== Mus musculus Ddx5 Probable ATP-dependent RNA helicase DDX5 [Q61656] (entries 1 to 278 of 556) ==

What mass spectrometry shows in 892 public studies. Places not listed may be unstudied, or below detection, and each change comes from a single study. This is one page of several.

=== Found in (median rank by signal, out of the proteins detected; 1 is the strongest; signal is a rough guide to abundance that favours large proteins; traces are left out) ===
  neocortex	rank 16 of 5100 (1 study)
  spermatogonia	rank 31 of 5900 (2 studies, 24 to 38)
  activated CD4+ T cells	rank 28 of 4600 (2 studies, 24 to 33)
  somites	rank 40 of 7500 (1 study)
  anterior presomitic mesoderm	rank 41 of 7500 (1 study)
  retinal progenitor cells	rank 34 of 4700 (1 study)
  head	rank 39 of 5800 (1 study)
  kidney medullary cells	rank 35 of 4200 (1 study)
  posterior presomitic mesoderm	rank 47 of 7400 (1 study)
  bone marrow pro/pre-B cells	rank 36 of 4200 (1 study)
  KP-1 cells	rank 34 of 3600 (1 study)
  spermatocytes	rank 49 of 7000 (1 study)
  gastruloids	rank 43 of 5000 (1 study)
  T-cell blasts	rank 40 of 4100 (1 study)
  spinal cord stem cell cultures	rank 45 of 4900 (1 study)
  induced regulatory T cells	rank 44 of 3800 (1 study)
  muscle satellite cells	rank 38 of 2700 (1 study)
  blood progenitor cells	rank 68 of 8300 (1 study)
  bone marrow inflammatory monocytes	rank 62 of 6700 (1 study)
  B cells	rank 63 of 6000 (3 studies, 41 to 440)
  spinal cord neural stem cells	rank 62 of 5400 (1 study)
  lymph node T cells	rank 71 of 7000 (1 study)
  activated B cells	rank 77 of 7800 (2 studies, 69 to 85)
  spleen B cells	rank 68 of 5900 (2 studies, 57 to 79)
  MutuDC cells	rank 72 of 6400 (1 study)
  forebrain excitatory neurons	rank 62 of 4700 (1 study)
  Ba/F3 cells	rank 64 of 4900 (3 studies, 46 to 69)
  fibroblasts	rank 76 of 6400 (2 studies, 55 to 96)
  NSC-34 cells	rank 76 of 6300 (1 study)
  AML cells	rank 73 of 5600 (1 study)
  E0771 cells	rank 78 of 6000 (1 study)
  naive CD4+ T cells	rank 61 of 3500 (4 studies, 35 to 110)
  Th2 cells	rank 90 of 7200 (2 studies, 86 to 93)
  inhibitory forebrain neurons	rank 66 of 3800 (1 study)
  ovary	rank 90 of 6900 (2 studies, 56 to 120)
  embryonic stem cells	rank 77 of 4900 (26 studies, middle half 50 to 110)
  round spermatids	rank 86 of 6100 (2 studies, 50 to 120)
  mIMCD-3 cells	rank 80 of 5100 (2 studies, 61 to 99)
  tail tendon	rank 55 of 2300 (1 study)
  fetal liver HSPCs	rank 71 of 3800 (1 study)
  CD4+ T cells	rank 92 of 6100 (9 studies, middle half 66 to 140)
  natural killer cells	rank 87 of 4600 (1 study)
  activated splenocytes	rank 92 of 5000 (1 study)
  preCFU-E bone marrow progenitors	rank 87 of 4400 (1 study)
  CD8+ T cells	rank 110 of 6500 (15 studies, middle half 59 to 180)
  Hoxb8-FL cells	rank 68 of 2600 (1 study)
  CGR8 cells	rank 100 of 6000 (1 study)
  preMegE bone marrow progenitors	rank 89 of 4200 (1 study)
  LLC cells	rank 100 of 5500 (1 study)
  NCU10K cells	rank 85 of 3600 (1 study)
  Neuro-2a cells	rank 100 of 5200 (4 studies, 45 to 160)
  Hoxb8 progenitor cells	rank 100 of 4800 (1 study)
  lung tumor	rank 100 of 5000 (2 studies, 48 to 160)
  hepatoma cells	rank 140 of 8600 (1 study)
  pancreatic epithelial cells	rank 110 of 5400 (1 study)
  marginal zone B cells	rank 110 of 4900 (1 study)
  splenic marginal zone B cells	rank 110 of 4900 (1 study)
  IMG microglial cells	rank 140 of 7700 (2 studies, 140 to 150)
  cytotoxic T cells	rank 130 of 6600 (5 studies, 97 to 140)
  T cells	rank 120 of 5100 (4 studies, 35 to 230)
  dorsal root ganglion macrophages	rank 72 of 1900 (1 study)
  dentate gyrus granule cell layer	rank 100 of 3700 (1 study)
  alveolar type 2 cells	rank 100 of 3700 (1 study)
  tenocytes	rank 140 of 6200 (1 study)
  glomerular endothelial cells	rank 110 of 4000 (1 study)
  bone marrow monocytes	rank 110 of 4100 (1 study)
  cortical thymic epithelial cells	rank 96 of 2900 (1 study)
  γδT17 cells	rank 140 of 6100 (1 study)
  neural stem cells	rank 110 of 3600 (4 studies, 53 to 480)
  lineage-negative bone marrow cells	rank 110 of 4000 (1 study)
  B16 cells	rank 140 of 5600 (1 study)
  Y1 cells	rank 110 of 3400 (1 study)
  LM3 cells	rank 140 of 5800 (1 study)
  lung tumor-derived cells	rank 78 of 1800 (1 study)
  C2C12 cells	rank 140 of 6100 (2 studies, 120 to 170)
  Th17 cells	rank 120 of 4600 (2 studies, 90 to 160)
  sublingual gland	rank 120 of 3900 (1 study)
  thymus	rank 160 of 7800 (3 studies, 140 to 220)
  cortical neurons	rank 130 of 4900 (9 studies, middle half 110 to 270)
  cortical neurons (Mus musculus with West Nile virus)	rank 130 of 4800 (1 study)
  BV-2 cells	rank 150 of 6000 (5 studies, 120 to 400)
  liver sinusoidal endothelial cells	rank 160 of 6500 (1 study)
  NIH-3T3 cells	rank 130 of 4600 (8 studies, middle half 130 to 190)
  testis	rank 140 of 5200 (9 studies, middle half 120 to 200)
  pluripotent stem cells	rank 170 of 7000 (1 study)
  colon (Mus musculus with Citrobacter rodentium)	rank 140 of 4700 (1 study)
  nucleus pulposus	rank 130 of 4300 (1 study)
  LSK hematopoietic stem and progenitor cells	rank 80 of 1500 (1 study)
  embryo head	rank 180 of 7400 (1 study)
  MIN6 cells	rank 160 of 5600 (2 studies, 140 to 180)
  forearm bone	rank 170 of 6400 (1 study)
  neural retina	rank 170 of 6200 (2 studies, 160 to 170)
  ML-1 cells	rank 180 of 7000 (1 study)
  splenic CD4+ T cells	rank 87 of 1700 (1 study)
  CLU177 cells	rank 140 of 4100 (1 study)
  colon epithelium (Mus musculus with Citrobacter rodentium)	rank 170 of 6300 (1 study)
  primary myoblasts	rank 150 of 5000 (2 studies, 54 to 250)
  blood basophils	rank 130 of 3700 (1 study)
  rod photoreceptors	rank 71 of 1100 (1 study)
  neural progenitor cells	rank 110 of 2400 (3 studies, 24 to 110)
  J774A.1 cells	rank 120 of 3200 (2 studies, 77 to 170)
  B16-F10 cells	rank 190 of 7400 (1 study)
  naive CD8+ T cells	rank 150 of 4700 (2 studies, 140 to 160)
  hematopoietic stem cells	rank 87 of 1500 (3 studies, 34 to 120)
  pre-B cells	rank 120 of 3000 (2 studies, 45 to 200)
  MEF cells	rank 160 of 5100 (1 study)
  spleen	rank 180 of 6100 (13 studies, middle half 150 to 260)
  spinal cord macrophages	rank 210 of 8400 (1 study)
  lung fibroblasts	rank 190 of 7100 (1 study)
  skin fibroblasts	rank 170 of 5400 (1 study)
  bone marrow neutrophils	rank 140 of 3700 (4 studies, 120 to 160)
  MH22a cells	rank 190 of 6300 (1 study)
  leukemia stem cells	rank 180 of 6100 (2 studies, 100 to 260)
  blastocyst	rank 150 of 4200 (5 studies, 94 to 260)
  pelvis	rank 190 of 6100 (1 study)
  KPK cells	rank 150 of 3700 (1 study)
  lung adenocarcinoma cells	rank 180 of 5500 (1 study)
  hematopoietic progenitor cells	rank 200 of 6600 (1 study)
  RAW264.7 cells	rank 150 of 3800 (6 studies, 130 to 310)
  microglia	rank 190 of 5600 (10 studies, middle half 130 to 310)
  intestinal epithelial cells	rank 220 of 7300 (1 study)
  preosteoclasts	rank 190 of 5600 (1 study)
  immortalized macrophages	rank 150 of 3400 (2 studies, 96 to 210)
  liver endothelial cells	rank 170 of 4100 (1 study)
  mesangial cells	rank 160 of 3500 (1 study)
  retina	rank 150 of 3000 (16 studies, middle half 98 to 200)
  cone photoreceptors	rank 89 of 1100 (1 study)
  kidney glomerulus	rank 250 of 8800 (1 study)
  AML12 cells	rank 170 of 4100 (3 studies, 120 to 300)
  cardiac outflow tract	rank 210 of 6200 (1 study)
  RAW264.7 cells (Mus musculus with Streptococcus suis)	rank 140 of 2800 (1 study)
  intestinal crypts	rank 170 of 3800 (2 studies, 150 to 190)
  reprogrammed hepatocytes	rank 170 of 3800 (1 study)
  colon crypt stem cells	rank 110 of 1600 (1 study)
  glomeruli	rank 280 of 9700 (1 study)
  embryonic fibroblasts	rank 200 of 4800 (26 studies, middle half 130 to 280)
  intestinal organoids	rank 200 of 4600 (3 studies, 86 to 220)
  neuroblastoma tumor	rank 270 of 8200 (2 studies, 65 to 480)
  lung neutrophils	rank 190 of 4000 (2 studies, 150 to 230)
  bEnd.3 cells	rank 220 of 5300 (2 studies, 140 to 300)
  embryonic cerebral cortex	rank 240 of 6200 (2 studies, 100 to 380)
  hepatocellular carcinoma tumor	rank 100 of 1100 (1 study)
  Pfa1 cells	rank 200 of 4100 (1 study)
  muscle stem cells	rank 240 of 5900 (2 studies, 230 to 250)
  osteoclasts	rank 180 of 3400 (1 study)
  gastric epithelial cells	rank 210 of 4400 (1 study)
  cortical GFP-negative cells	rank 200 of 3900 (2 studies, 170 to 230)
  MPC3 cells	rank 160 of 2500 (1 study)
  BMA3.1A7 cells	rank 240 of 5500 (1 study)
  calvaria	rank 220 of 4600 (1 study)
  pancreatic cancer organoids	rank 230 of 5100 (1 study)
  iKras PDAC cells	rank 230 of 5100 (1 study)
  cerebral microvessels	rank 160 of 2300 (1 study)
  pancreatic cancer cells	rank 280 of 7100 (1 study)
  dendritic cells	rank 78 of 560 (1 study)
  activated T cells	rank 160 of 2300 (1 study)
  TtT/GF cells	rank 150 of 2000 (1 study)
  CT26 cells	rank 150 of 2100 (1 study)
  pancreatic islets	rank 260 of 5700 (6 studies, 47 to 510)
  primary neurons	rank 240 of 5000 (2 studies, 14 to 470)
  submandibular gland	rank 210 of 3900 (1 study)
  cortical projection neurons	rank 130 of 1400 (1 study)
  small cell lung cancer cells	rank 260 of 5700 (1 study)
  podocytes	rank 260 of 5500 (2 studies, 180 to 340)
  Paneth cells	rank 240 of 4600 (1 study)
  Paneth cells (Mus musculus with Salmonella enterica)	rank 240 of 4600 (1 study)
  hippocampal CA pyramidal cell layer	rank 220 of 3800 (1 study)
  pericytes	rank 260 of 5000 (1 study)
  Pfa1 embryonic fibroblasts	rank 160 of 1900 (1 study)
  mammary tumor cells	rank 190 of 2800 (2 studies, 140 to 250)
  peritoneal exudate cells	rank 260 of 4700 (1 study)
  forepaw	rank 230 of 3500 (1 study)
  bone marrow	rank 200 of 2600 (5 studies, 80 to 290)
  heart endothelial cells	rank 110 of 820 (1 study)
  splenic red pulp macrophages	rank 310 of 6400 (1 study)
  colon absorptive progenitor cells	rank 160 of 1600 (1 study)
  immortalized bone marrow-derived macrophages	rank 270 of 4400 (5 studies, 110 to 300)
  N9 microglia	rank 320 of 6300 (1 study)
  femur	rank 250 of 3700 (2 studies, 150 to 350)
  cecum	rank 270 of 4200 (1 study)
  colon epithelial cells	rank 290 of 4700 (5 studies, 140 to 440)
  cerebellum	rank 250 of 3500 (12 studies, middle half 210 to 380)
  distal colon	rank 330 of 6000 (1 study)
  cardiac endothelial cells	rank 200 of 2100 (1 study)
  proximal colon	rank 330 of 5900 (1 study)
  hippocampal neurons	rank 370 of 7300 (2 studies, 240 to 500)
  bone marrow-derived dendritic cells (Mus musculus with Murine coronavirus)	rank 220 of 2600 (1 study)
  lung endothelial cells	rank 130 of 900 (1 study)
  bone marrow-derived macrophages	rank 270 of 3600 (13 studies, middle half 180 to 390)
  spleen T cells	rank 260 of 3300 (1 study)
  calvarial osteoblasts	rank 320 of 4800 (1 study)
  macrophages	rank 340 of 5500 (2 studies, 230 to 450)
  skin	rank 240 of 2600 (4 studies, 220 to 520)
  paw skin	rank 390 of 6900 (2 studies, 340 to 430)
  bone marrow-derived dendritic cells	rank 250 of 2900 (2 studies, 240 to 260)
  J774A.1 cells (Mus musculus with Mycobacterium smegmatis)	rank 98 of 430 (1 study)
  thoracic aorta	rank 420 of 7900 (1 study)
  type II pneumocytes	rank 190 of 1600 (1 study)
  colon	rank 280 of 3300 (12 studies, middle half 240 to 340)
  blood myeloid cells	rank 380 of 6000 (1 study)
  back skin	rank 300 of 3600 (1 study)
  colon secretory progenitor cells	rank 170 of 1100 (1 study)
  morula	rank 240 of 2400 (4 studies, 190 to 1600)
  colon tuft cells	rank 140 of 830 (1 study)
  skeletal muscle endothelial cells	rank 140 of 810 (1 study)
  colon enterocytes	rank 190 of 1500 (1 study)
  cultured microglia	rank 420 of 7000 (1 study)
  cancer-associated fibroblasts	rank 380 of 5500 (1 study)
  mini-oocytes	rank 400 of 6000 (1 study)
  prefrontal cortex	rank 400 of 5600 (4 studies, 360 to 520)
  gonadal white adipocytes	rank 470 of 7600 (1 study)
  cecal submucosal edema	rank 250 of 2100 (1 study)
  Hoxb8-derived neutrophils	rank 340 of 3900 (1 study)
  peritoneal macrophages	rank 450 of 6800 (1 study)
  cortical cultures	rank 280 of 2700 (2 studies, 150 to 420)
  mast cells	rank 460 of 6600 (1 study)
  Hepa 1-6 cells	rank 450 of 6100 (2 studies, 140 to 760)
  jejunum	rank 390 of 4500 (4 studies, 70 to 1100)
  peritoneal mast cells	rank 400 of 4700 (1 study)
  astrocytes	rank 490 of 6800 (2 studies, 480 to 510)
  cortical cultures (Mus musculus with Human alphaherpesvirus 1)	rank 380 of 4100 (1 study)
  bone marrow stromal cells	rank 170 of 800 (1 study)
  3T3-L1 adipocytes	rank 330 of 3000 (1 study)
  bone marrow myeloid cells	rank 100 of 300 (1 study)
  glomerulus	rank 400 of 4200 (5 studies, 110 to 720)
  large intestine	rank 530 of 7300 (1 study)
  forebrain	rank 430 of 4700 (2 studies, 200 to 660)
  abscess interface (Mus musculus with Staphylococcus aureus)	rank 290 of 2200 (1 study)
  lung	rank 450 of 5000 (21 studies, middle half 290 to 600)
  lymph node fibroblastic reticular cells	rank 340 of 2800 (1 study)
  stomach	rank 570 of 7700 (3 studies, 330 to 690)
  small intestine	rank 470 of 5200 (3 studies, 270 to 480)
  trachea	rank 230 of 1300 (1 study)
  alveolar macrophages	rank 420 of 4000 (1 study)
  monocytic MDSCs	rank 290 of 1900 (1 study)
  cerebral cortex	rank 460 of 4400 (16 studies, middle half 390 to 560)
  hepatocytes	rank 430 of 3900 (5 studies, 410 to 1100)
  embryonic heart ventricle	rank 160 of 500 (1 study)
  cochlea	rank 250 of 1300 (1 study)
  primary hepatocytes	rank 500 of 4900 (2 studies, 390 to 610)
  intestine	rank 550 of 6000 (4 studies, 130 to 890)
  RIL-175 cells	rank 310 of 1900 (1 study)
  brain endothelial cells	rank 400 of 3100 (7 studies, 130 to 750)
  brain	rank 500 of 4700 (44 studies, middle half 310 to 670)
  small intestine epithelium	rank 480 of 4200 (2 studies, 350 to 610)
  C2C12 myotubes	rank 450 of 3700 (4 studies, 82 to 480)
  adipose tissue	rank 600 of 6500 (1 study)
  mixed forebrain culture	rank 440 of 3300 (1 study)
  EpH4 cells	rank 320 of 1800 (1 study)
  embryo	rank 560 of 5400 (2 studies, 41 to 1100)
  bone marrow-derived macrophages (Mus musculus with Mycobacterium avium)	rank 360 of 2100 (1 study)
  dorsal root ganglion	rank 690 of 7900 (3 studies, 470 to 1000)
  Hoxb8-derived macrophages	rank 520 of 4300 (1 study)
  brainstem	rank 560 of 5000 (2 studies, 370 to 750)
  suprachiasmatic nucleus	rank 310 of 1500 (1 study)
  periodontal ligament	rank 180 of 500 (1 study)
  left atrium	rank 590 of 5300 (2 studies, 440 to 740)
  humerus	rank 130 of 240 (1 study)
  right atrium	rank 620 of 5500 (2 studies, 450 to 790)
  GT1-7 cells	rank 510 of 3700 (1 study)
  diaphragm	rank 660 of 6100 (1 study)
  colonic mucus	rank 330 of 1500 (1 study)
  kidney (Mus musculus with Mouse kidney parvovirus)	rank 390 of 2100 (1 study)
  right ventricle	rank 590 of 4800 (4 studies, 500 to 820)
  kidney	rank 580 of 4600 (27 studies, middle half 470 to 840)
  lens	rank 480 of 3100 (2 studies, 380 to 580)
  hippocampal slice culture	rank 370 of 1800 (1 study)
  renal proximal tubule cells	rank 400 of 2000 (1 study)
  prostate	rank 490 of 3100 (2 studies, 450 to 520)
  hippocampus	rank 570 of 4100 (44 studies, middle half 450 to 760)
  left ventricle	rank 610 of 4700 (6 studies, 350 to 880)
  muscle	rank 530 of 3500 (2 studies, 500 to 560)
  olfactory bulb	rank 540 of 3600 (3 studies, 220 to 820)
  MC3T3 cells	rank 200 of 480 (1 study)
  pulmonary artery smooth muscle cells	rank 430 of 2200 (1 study)
  cortico-hippocampal neurons	rank 560 of 3800 (1 study)
  thalamus	rank 660 of 5200 (2 studies, 650 to 680)
  intestinal dendritic cells	rank 220 of 580 (1 study)